Cytosolic proteome of human MB135 myoblasts after induction of expanded PABPN1 (Ala16)

Expanded PABPN1 carries extra alanines in its N-terminal tract. It forms insoluble nuclear aggregates in oculopharyngeal muscular dystrophy. In proliferating MB135 myoblasts, the Ala16 transgene was switched on with doxycycline and compared with vehicle-treated cells of the same line. The cytosolic fraction was then analysed. PABPN1 normally binds poly(A) tails in the nucleus and controls tail length and polyadenylation site choice.

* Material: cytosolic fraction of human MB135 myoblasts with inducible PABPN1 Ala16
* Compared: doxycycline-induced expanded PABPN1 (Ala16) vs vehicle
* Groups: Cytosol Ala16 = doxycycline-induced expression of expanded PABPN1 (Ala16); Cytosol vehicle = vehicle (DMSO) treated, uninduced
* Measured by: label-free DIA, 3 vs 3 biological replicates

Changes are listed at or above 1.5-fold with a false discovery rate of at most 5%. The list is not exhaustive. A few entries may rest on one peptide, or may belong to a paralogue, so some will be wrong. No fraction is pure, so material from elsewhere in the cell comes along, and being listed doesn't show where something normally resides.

Of 5247 proteins tested, 101 were higher and 124 lower in “Cytosol Ala16” than in “Cytosol vehicle”.

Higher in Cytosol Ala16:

| symbol | protein name | factor | same direction in | q |
| --- | --- | --- | --- | --- |
| PABPN1 | Polyadenylate-binding protein 2 | 5.9x | 3/3 | 0.0001 |
| IGF2BP1 | Insulin-like growth factor 2 mRNA-binding protein 1 | 3.5x | 3/3 | 0.01 |
| SLC2A3 | Solute carrier family 2, facilitated glucose transporter member 3 | 3.4x | 3/3 | 0.01 |
| ABHD13 | Protein ABHD13 | 3x | 3/3 | 0.04 |
| ELF2 | ETS-related transcription factor Elf-2 | 2.9x | 3/3 | 0.04 |
| CEP43 | Centrosomal protein 43 | 2.8x | 3/3 | 0.02 |
| CD276 | CD276 antigen | 2.8x | 3/3 | 0.02 |
| GAN | Gigaxonin | 2.7x | 3/3 | 0.04 |
| RAB11FIP1 | Rab11 family-interacting protein 1 | 2.4x | 3/3 | 0.05 |
| CCND3 | G1/S-specific cyclin-D3 | 2.4x | 3/3 | 0.004 |
| TRIM55 | Tripartite motif-containing protein 55 | 2.3x | 3/3 | 0.03 |
| MASTL | Serine/threonine-protein kinase greatwall | 2.3x | 3/3 | 0.03 |
| RBM26 | RNA-binding protein 26 | 2.3x | 3/3 | 0.0009 |
| SLC25A36 | Solute carrier family 25 member 36 | 2.3x | 3/3 | 0.007 |
| WIPF2 | WAS/WASL-interacting protein family member 2 | 2.2x | 3/3 | 0.03 |
| PLAT | Tissue-type plasminogen activator | 2.2x | 3/3 | 0.003 |
| USP11 | Ubiquitin carboxyl-terminal hydrolase 11 | 2.2x | 3/3 | 0.002 |
| BAIAP2 | BAR/IMD domain-containing adapter protein 2 | 2.2x | 3/3 | 0.03 |
| ZC3H14 | Zinc finger CCCH domain-containing protein 14 | 2.2x | 3/3 | 0.004 |
| ATP11B | Phospholipid-transporting ATPase IF | 2.2x | 3/3 | 0.04 |
| ENPP1 | Ectonucleotide pyrophosphatase/phosphodiesterase family member 1 | 2.1x | 3/3 | 0.001 |
| PCBP4 | Poly(rC)-binding protein 4 | 2.1x | 3/3 | 0.008 |
| ASTN2 | Astrotactin-2 | 2.1x | 2/2 | 0.02 |
| KIAA2013 | Uncharacterized protein KIAA2013 | 2.1x | 3/3 | 0.009 |
| TACC2 | Transforming acidic coiled-coil-containing protein 2 | 2.1x | 3/3 | 0.04 |
| MLPH | Melanophilin | 2x | 3/3 | 0.03 |
| DIPK2A | Divergent protein kinase domain 2A | 2x | 3/3 | 0.05 |
| STAG2 | Cohesin subunit SA-2 | 2x | 3/3 | 0.05 |
| SLC38A2 | Sodium-coupled neutral amino acid symporter 2 | 1.9x | 3/3 | 0.005 |
| DEGS1 | Sphingolipid delta(4)-desaturase DES1 | 1.9x | 3/3 | 0.02 |
| IGF2BP2 | Insulin-like growth factor 2 mRNA-binding protein 2 | 1.9x | 3/3 | 0.003 |
| ECE1 | Endothelin-converting enzyme 1 | 1.9x | 3/3 | 0.003 |
| PPWD1 | Peptidylprolyl isomerase domain and WD repeat-containing protein 1 | 1.9x | 3/3 | 0.01 |
| RBM33 | RNA-binding protein 33 | 1.9x | 3/3 | 0.02 |
| SERPINE1 | Plasminogen activator inhibitor 1 | 1.9x | 3/3 | 0.001 |
| HACL1 | 2-hydroxyacyl-CoA lyase 1 | 1.9x | 3/3 | 0.05 |
| SELENOS | Selenoprotein S | 1.9x | 3/3 | 0.004 |
| IWS1 | Protein IWS1 homolog | 1.9x | 3/3 | 0.01 |
| RPS6KA5 | Ribosomal protein S6 kinase alpha-5 | 1.9x | 3/3 | 0.01 |
| ERO1A | ERO1-like protein alpha | 1.8x | 3/3 | 0.003 |
| TACC3 | Transforming acidic coiled-coil-containing protein 3 | 1.8x | 3/3 | 0.03 |
| AK6 | Adenylate kinase isoenzyme 6 | 1.8x | 3/3 | 0.04 |
| OGA | Protein O-GlcNAcase | 1.8x | 3/3 | 0.01 |
| SPRY4 | Protein sprouty homolog 4 | 1.8x | 3/3 | 0.04 |
| SORBS1 | Sorbin and SH3 domain-containing protein 1 | 1.8x | 3/3 | 0.02 |
| AKAP8L | A-kinase anchor protein 8-like | 1.8x | 3/3 | 0.008 |
| PLAU | Urokinase-type plasminogen activator | 1.8x | 3/3 | 0.01 |
| SMPDL3A | Cyclic GMP-AMP phosphodiesterase SMPDL3A | 1.8x | 3/3 | 0.04 |
| FUT11 | GDP-fucose protein O-fucosyltransferase 4 | 1.7x | 3/3 | 0.03 |
| PRPF4 | U4/U6 small nuclear ribonucleoprotein Prp4 | 1.7x | 3/3 | 0.02 |
| RAP2C | Ras-related protein Rap-2c | 1.7x | 3/3 | 0.02 |
| SLC4A7 | Sodium bicarbonate cotransporter 3 | 1.7x | 3/3 | 0.001 |
| TMEM245 | Transmembrane protein 245 | 1.7x | 3/3 | 0.002 |
| CDKN1A | Cyclin-dependent kinase inhibitor 1 | 1.7x | 3/3 | 0.005 |
| TNFAIP2 | Tumor necrosis factor alpha-induced protein 2 | 1.7x | 3/3 | 0.008 |
| MYMX | Protein myomixer | 1.7x | 3/3 | 0.01 |
| SMTN | Smoothelin | 1.7x | 3/3 | 0.05 |
| KIF14 | Kinesin-like protein KIF14 | 1.7x | 3/3 | 0.03 |
| ARL8B | ADP-ribosylation factor-like protein 8B | 1.7x | 3/3 | 0.007 |
| PAM16 | Mitochondrial import inner membrane translocase subunit TIM16 | 1.7x | 3/3 | 0.05 |
| SLC17A5 | Sialin | 1.7x | 3/3 | 0.02 |
| RBM24/RBM38 | RNA-binding protein 24 | 1.7x | 3/3 | 0.02 |
| AXL | Tyrosine-protein kinase receptor UFO | 1.7x | 3/3 | 0.02 |
| SRRT | Serrate RNA effector molecule homolog | 1.6x | 3/3 | 0.002 |
| DBN1 | Drebrin | 1.6x | 3/3 | 0.01 |
| SLC29A1 | Equilibrative nucleoside transporter 1 | 1.6x | 3/3 | 0.004 |
| SBNO1 | Protein strawberry notch homolog 1 | 1.6x | 3/3 | 0.03 |
| PPP1R10 | Serine/threonine-protein phosphatase 1 regulatory subunit 10 | 1.6x | 3/3 | 0.05 |
| CDK6 | Cyclin-dependent kinase 6 | 1.6x | 3/3 | 0.007 |
| PALM2AKAP2 | PALM2-AKAP2 fusion protein | 1.6x | 3/3 | 0.007 |
| ANO6 | Anoctamin-6 | 1.6x | 3/3 | 0.006 |
| CD46 | Membrane cofactor protein | 1.6x | 3/3 | 0.009 |
| HSPA12A | Heat shock 70 kDa protein 12A | 1.6x | 3/3 | 0.004 |
| DDX24 | ATP-dependent RNA helicase DDX24 | 1.6x | 3/3 | 0.005 |
| C9orf78 | Splicing factor C9orf78 | 1.6x | 3/3 | 0.04 |
| FRG1 | Protein FRG1 | 1.6x | 3/3 | 0.04 |
| NPC1 | NPC intracellular cholesterol transporter 1 | 1.6x | 3/3 | 0.003 |
| EXOG | Nuclease EXOG, mitochondrial | 1.6x | 3/3 | 0.01 |
| LDLR | Low-density lipoprotein receptor | 1.6x | 3/3 | 0.03 |
| TRMT1 | tRNA (guanine(26)-N(2))-dimethyltransferase | 1.6x | 3/3 | 0.009 |
| TMUB1 | Transmembrane and ubiquitin-like domain-containing protein 1 | 1.6x | 3/3 | 0.05 |
| PTPN1 | Tyrosine-protein phosphatase non-receptor type 1 | 1.6x | 3/3 | 0.003 |
| FITM1 | Fat storage-inducing transmembrane protein 1 | 1.6x | 3/3 | 0.003 |
| TMEM41B | Transmembrane protein 41B | 1.5x | 3/3 | 0.04 |
| SLC12A2 | Solute carrier family 12 member 2 | 1.5x | 3/3 | 0.01 |
| LEMD3 | Inner nuclear membrane protein Man1 | 1.5x | 3/3 | 0.01 |
| KPNA2 | Importin subunit alpha-1 | 1.5x | 3/3 | 0.003 |
| LNPEP | Leucyl-cystinyl aminopeptidase | 1.5x | 3/3 | 0.003 |
| ADGRE5 | Adhesion G protein-coupled receptor E5 | 1.5x | 3/3 | 0.007 |
| TM9SF1 | Transmembrane 9 superfamily member 1 | 1.5x | 3/3 | 0.02 |
| PAPOLA | Poly(A) polymerase alpha | 1.5x | 3/3 | 0.009 |
| DHX38 | Pre-mRNA-splicing factor ATP-dependent RNA helicase PRP16 | 1.5x | 3/3 | 0.01 |
| MME | Neprilysin | 1.5x | 3/3 | 0.003 |
| CD58 | Lymphocyte function-associated antigen 3 | 1.5x | 3/3 | 0.02 |
| PSPC1 | Paraspeckle component 1 | 1.5x | 3/3 | 0.007 |
| CCDC134 | Coiled-coil domain-containing protein 134 | 1.5x | 3/3 | 0.03 |
| CCN1 | CCN family member 1 | 1.5x | 3/3 | 0.02 |
| DDX42 | ATP-dependent RNA helicase DDX42 | 1.5x | 3/3 | 0.005 |
| CEP131 | Centrosomal protein of 131 kDa | 1.5x | 3/3 | 0.04 |
| MSMO1 | Methylsterol monooxygenase 1 | 1.5x | 3/3 | 0.02 |
| MBOAT2 | Membrane-bound glycerophospholipid O-acyltransferase 2 | 1.5x | 3/3 | 0.03 |

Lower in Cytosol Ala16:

| gene | protein name | factor | same direction in | q |
| --- | --- | --- | --- | --- |
| GREM1 | Gremlin-1 | 4.5x | 3/3 | 0.007 |
| PCMTD2 | Protein-L-isoaspartate O-methyltransferase domain-containing protein 2 | 4.4x | 2/2 | 0.03 |
| C8orf33 | UPF0488 protein C8orf33 | 3.5x | 3/3 | 0.002 |
| MRI1 | Methylthioribose-1-phosphate isomerase | 3.4x | 3/3 | 0.009 |
| TMEM100 | Transmembrane protein 100 | 3.3x | 3/3 | 0.03 |
| SCRN2 | Secernin-2 | 3.2x | 3/3 | 0.0009 |
| MOCS3 | Adenylyltransferase and sulfurtransferase MOCS3 | 3.2x | 3/3 | 0.004 |
| FBXO4 | F-box only protein 4 | 3.2x | 2/2 | 0.05 |
| TRIM5 | Tripartite motif-containing protein 5 | 3.1x | 3/3 | 0.02 |
| TRIM22 | E3 ubiquitin-protein ligase TRIM22 | 2.8x | 3/3 | 0.04 |
| OLFML3 | Olfactomedin-like protein 3 | 2.6x | 3/3 | 0.01 |
| NUB1 | NEDD8 ultimate buster 1 | 2.6x | 3/3 | 0.005 |
| NAT10 | RNA cytidine acetyltransferase | 2.5x | 3/3 | 0.01 |
| COPZ2 | Coatomer subunit zeta-2 | 2.5x | 3/3 | 0.004 |
| CEP44 | Centrosomal protein of 44 kDa | 2.5x | 3/3 | 0.04 |
| MBD2 | Methyl-CpG-binding domain protein 2 | 2.5x | 2/2 | 0.02 |
| RNF170 | E3 ubiquitin-protein ligase RNF170 | 2.5x | 3/3 | 0.002 |
| PARP10 | Protein mono-ADP-ribosyltransferase PARP10 | 2.5x | 3/3 | 0.03 |
| PRMT3 | Protein arginine N-methyltransferase 3 | 2.4x | 3/3 | 0.02 |
| CLN5 | Bis(monoacylglycero)phosphate synthase CLN5 | 2.3x | 3/3 | 0.01 |
| NPM3 | Nucleoplasmin-3 | 2.3x | 3/3 | 0.03 |
| EEF2K | Eukaryotic elongation factor 2 kinase | 2.2x | 3/3 | 0.01 |
| RWDD4 | RWD domain-containing protein 4 | 2.2x | 3/3 | 0.005 |
| NCDN | Neurochondrin | 2.2x | 3/3 | 0.009 |
| MTSS1 | Protein MTSS 1 | 2.2x | 2/2 | 0.03 |
| RDH5 | Retinol dehydrogenase 5 | 2.1x | 3/3 | 0.003 |
| PTGR2 | Prostaglandin reductase 2 | 2.1x | 3/3 | 0.01 |
| FKBP11 | Peptidyl-prolyl cis-trans isomerase FKBP11 | 2.1x | 3/3 | 0.01 |
| ABCC3 | ATP-binding cassette sub-family C member 3 | 2.1x | 3/3 | 0.02 |
| GTF3C5 | General transcription factor 3C polypeptide 5 | 2.1x | 3/3 | 0.04 |
| PYCR3 | Pyrroline-5-carboxylate reductase 3 | 2.1x | 3/3 | 0.009 |
| SDC4 | Syndecan-4 | 2.1x | 3/3 | 0.005 |
| GRIA1 | Glutamate receptor 1 | 2.1x | 3/3 | 0.009 |
| DMAC2L | ATP synthase subunit s, mitochondrial | 2x | 3/3 | 0.02 |
| CRNKL1 | Crooked neck-like protein 1 | 2x | 2/2 | 0.04 |
| HSD17B8 | (3R)-3-hydroxyacyl-CoA dehydrogenase | 2x | 3/3 | 0.02 |
| REEP3 | Receptor expression-enhancing protein 3 | 2x | 3/3 | 0.05 |
| IDUA | Alpha-L-iduronidase | 2x | 3/3 | 0.01 |
| H3C1/H3-3A/H3C15 | Histone H3.1 | 2x | 3/3 | 0.004 |
| DPYD | Dihydropyrimidine dehydrogenase [NADP(+)] | 2x | 3/3 | 0.009 |
| Mgu | Uroporphyrinogen-III synthase | 2x | 3/3 | 0.02 |
| DHFR | Dihydrofolate reductase | 1.9x | 3/3 | 0.003 |
| SSH3 | Protein phosphatase Slingshot homolog 3 | 1.9x | 3/3 | 0.02 |
| BABAM1 | BRISC and BRCA1-A complex member 1 | 1.9x | 3/3 | 0.05 |
| ATP5IF1 | ATPase inhibitor, mitochondrial | 1.9x | 3/3 | 0.004 |
| DDX21 | Nucleolar RNA helicase 2 | 1.9x | 3/3 | 0.05 |
| CEP170B | Centrosomal protein of 170 kDa protein B | 1.9x | 3/3 | 0.009 |
| RAPGEF1 | Rap guanine nucleotide exchange factor 1 | 1.9x | 3/3 | 0.04 |
| PLCB4 | 1-phosphatidylinositol 4,5-bisphosphate phosphodiesterase beta-4 | 1.9x | 3/3 | 0.003 |
| EPPK1/PLEC | Epiplakin | 1.9x | 3/3 | 0.02 |
| INPP4B | Inositol polyphosphate 4-phosphatase type II | 1.9x | 3/3 | 0.009 |
| ACYP2 | Acylphosphatase-2 | 1.9x | 3/3 | 0.01 |
| MFGE8 | Lactadherin | 1.9x | 3/3 | 0.004 |
| PPID | Peptidyl-prolyl cis-trans isomerase D | 1.9x | 3/3 | 0.03 |
| FCGRT | IgG receptor FcRn large subunit p51 | 1.8x | 3/3 | 0.003 |
| KLHL22 | Kelch-like protein 22 | 1.8x | 3/3 | 0.05 |
| PRDX2 | Peroxiredoxin-2 | 1.8x | 3/3 | 0.0009 |
| BCKDHB | 2-oxoisovalerate dehydrogenase subunit beta, mitochondrial | 1.8x | 3/3 | 0.003 |
| RTN1 | Reticulon-1 | 1.8x | 3/3 | 0.005 |
| DHRS1 | Dehydrogenase/reductase SDR family member 1 | 1.8x | 3/3 | 0.01 |
| ALDH1A1 | Aldehyde dehydrogenase 1A1 | 1.8x | 3/3 | 0.0009 |
| BCAS2 | Pre-mRNA-splicing factor SPF27 | 1.8x | 2/2 | 0.04 |
| MAN2C1 | Alpha-mannosidase 2C1 | 1.8x | 3/3 | 0.04 |
| LHPP | Phospholysine phosphohistidine inorganic pyrophosphate phosphatase | 1.8x | 3/3 | 0.005 |
| ACO1 | Cytoplasmic aconitate hydratase | 1.8x | 3/3 | 0.004 |
| NPR3 | Atrial natriuretic peptide receptor 3 | 1.8x | 3/3 | 0.01 |
| KNTC1 | Kinetochore-associated protein 1 | 1.8x | 3/3 | 0.03 |
| HAGH | Hydroxyacylglutathione hydrolase, mitochondrial | 1.7x | 3/3 | 0.007 |
| GMPR2 | GMP reductase 2 | 1.7x | 3/3 | 0.01 |
| TEP1 | Telomerase protein component 1 | 1.7x | 3/3 | 0.02 |
| COPS5 | COP9 signalosome complex subunit 5 | 1.7x | 3/3 | 0.004 |
| SH3GLB2 | Endophilin-B2 | 1.7x | 3/3 | 0.02 |
| UCHL1 | Ubiquitin carboxyl-terminal hydrolase isozyme L1 | 1.7x | 3/3 | 0.04 |
| H3-7 | Histone H3-7 | 1.7x | 3/3 | 0.01 |
| IFT25 | Intraflagellar transport protein 25 homolog | 1.7x | 3/3 | 0.02 |
| PDAP1 | 28 kDa heat- and acid-stable phosphoprotein | 1.7x | 3/3 | 0.005 |
| ADI1 | Acireductone dioxygenase | 1.7x | 3/3 | 0.007 |
| GALNS | N-acetylgalactosamine-6-sulfatase | 1.6x | 3/3 | 0.007 |
| MKRN2 | E3 ubiquitin-protein ligase makorin-2 | 1.6x | 3/3 | 0.02 |
| TCF25 | Ribosome quality control complex subunit TCF25 | 1.6x | 3/3 | 0.02 |
| METTL2B | tRNA N(3)-cytidine methyltransferase METTL2B | 1.6x | 3/3 | 0.03 |
| ITGA11 | Integrin alpha-11 | 1.6x | 3/3 | 0.003 |
| ECHDC1 | Ethylmalonyl-CoA decarboxylase | 1.6x | 3/3 | 0.002 |
| APRT | Adenine phosphoribosyltransferase | 1.6x | 3/3 | 0.003 |
| MSH2 | DNA mismatch repair protein Msh2 | 1.6x | 3/3 | 0.004 |
| ELP5 | Elongator complex protein 5 | 1.6x | 3/3 | 0.02 |
| MDP1 | Magnesium-dependent phosphatase 1 | 1.6x | 3/3 | 0.007 |
| EIPR1 | EARP and GARP complex-interacting protein 1 | 1.6x | 3/3 | 0.04 |
| PEBP1 | Phosphatidylethanolamine-binding protein 1 | 1.6x | 3/3 | 0.001 |
| ADSS1 | Adenylosuccinate synthetase isozyme 1 | 1.6x | 3/3 | 0.01 |
| ATOX1 | Copper transport protein ATOX1 | 1.6x | 3/3 | 0.03 |
| PHYHD1 | Phytanoyl-CoA dioxygenase domain-containing protein 1 | 1.6x | 3/3 | 0.02 |
| GLTP | Glycolipid transfer protein | 1.6x | 3/3 | 0.04 |
| PYCARD | Apoptosis-associated speck-like protein containing a CARD | 1.6x | 3/3 | 0.04 |
| MYO1D | Unconventional myosin-Id | 1.6x | 3/3 | 0.006 |
| FOXO1 | Forkhead box protein O1 | 1.6x | 3/3 | 0.02 |
| SRR | Serine racemase | 1.6x | 3/3 | 0.01 |
| IRS1 | Insulin receptor substrate 1 | 1.6x | 3/3 | 0.02 |
| COL12A1 | Collagen alpha-1(XII) chain | 1.6x | 3/3 | 0.004 |
| MPI | Mannose-6-phosphate isomerase | 1.6x | 3/3 | 0.008 |
| PRKD1 | Serine/threonine-protein kinase D1 | 1.6x | 3/3 | 0.009 |
| VPS13C | Intermembrane lipid transfer protein VPS13C | 1.6x | 3/3 | 0.01 |
| SYNPO2 | Synaptopodin-2 | 1.6x | 3/3 | 0.01 |
| EIF2D | Eukaryotic translation initiation factor 2D | 1.5x | 3/3 | 0.03 |
| THTPA | Thiamine-triphosphatase | 1.5x | 3/3 | 0.02 |
| CHURC1 | Protein Churchill | 1.5x | 3/3 | 0.007 |
| CTSF | Cathepsin F | 1.5x | 3/3 | 0.009 |
| BCKDHA | 2-oxoisovalerate dehydrogenase subunit alpha, mitochondrial | 1.5x | 3/3 | 0.006 |
| FAHD2A | Oxaloacetate tautomerase FAHD2A, mitochondrial | 1.5x | 3/3 | 0.003 |
| NUDCD3 | NudC domain-containing protein 3 | 1.5x | 3/3 | 0.03 |
| CERCAM | Inactive glycosyltransferase 25 family member 3 | 1.5x | 3/3 | 0.03 |
| TP53I3 | Quinone oxidoreductase PIG3 | 1.5x | 3/3 | 0.005 |
| IGFBP7 | Insulin-like growth factor-binding protein 7 | 1.5x | 3/3 | 0.02 |
| SAMHD1 | Deoxynucleoside triphosphate triphosphohydrolase SAMHD1 | 1.5x | 3/3 | 0.01 |
| PDK1 | [Pyruvate dehydrogenase (acetyl-transferring)] kinase isozyme 1, mitochondrial | 1.5x | 3/3 | 0.004 |
| ABCF2 | ATP-binding cassette sub-family F member 2 | 1.5x | 3/3 | 0.005 |
| PMM2 | Phosphomannomutase 2 | 1.5x | 3/3 | 0.01 |
| FKBP1A | Peptidyl-prolyl cis-trans isomerase FKBP1A | 1.5x | 3/3 | 0.004 |
| SELENBP1 | Methanethiol oxidase | 1.5x | 3/3 | 0.009 |
| DDT | D-dopachrome decarboxylase | 1.5x | 3/3 | 0.003 |
| GCDH | Glutaryl-CoA dehydrogenase, mitochondrial | 1.5x | 3/3 | 0.01 |
| QTRT1 | Queuine tRNA-ribosyltransferase catalytic subunit 1 | 1.5x | 3/3 | 0.03 |
| ABHD14B | Putative protein-lysine deacylase ABHD14B | 1.5x | 3/3 | 0.01 |
| GLRX3 | Glutaredoxin-3 | 1.5x | 3/3 | 0.02 |

PABPN1 is the top increase, reflecting the transgene. Other RNA-binding proteins also rise, including IGF2BP1, the poly(A)-binding ZC3H14, RBM26 and PCBP4. The comparison is doxycycline against vehicle rather than against doxycycline-treated parental cells. Some changes could therefore come from doxycycline itself, which can impair mitochondrial translation.